**Fjoh_0022 Alanine dehydrogenase in Flavobacterium johnsoniae [A5FP13]**

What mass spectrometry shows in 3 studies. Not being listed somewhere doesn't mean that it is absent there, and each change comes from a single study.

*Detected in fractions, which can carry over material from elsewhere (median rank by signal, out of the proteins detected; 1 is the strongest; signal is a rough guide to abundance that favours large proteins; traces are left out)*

- cultured cells, soluble fraction | #44 of 2400 (1 study)
- cultured cells, culture medium | #96 of 1200 (1 study)
- cultured cells, membranes | #190 of 1700 (2 studies, 170 to 220)
- cultured cells, outer membrane | #460 of 1800 (1 study)